Staphylococcus aureus SAOUHSC_00508 (TRAM domain-containing protein)

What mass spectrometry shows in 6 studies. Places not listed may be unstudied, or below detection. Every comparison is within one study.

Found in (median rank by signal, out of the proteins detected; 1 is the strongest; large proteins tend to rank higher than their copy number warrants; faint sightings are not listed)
cultured cells	rank 800 of 1500 (5 studies, 720 to 950)

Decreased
Staphylococcus aureus USA300 JE2 strains grown in Mueller-Hinton broth | monensin-resistant mutant 2 vs susceptible parent strain | 1.5× (n=2)
Staphylococcus aureus USA300 JE2 strains grown in Mueller-Hinton broth | monensin-resistant mutant 3 vs susceptible parent strain | 1.5× (n=2)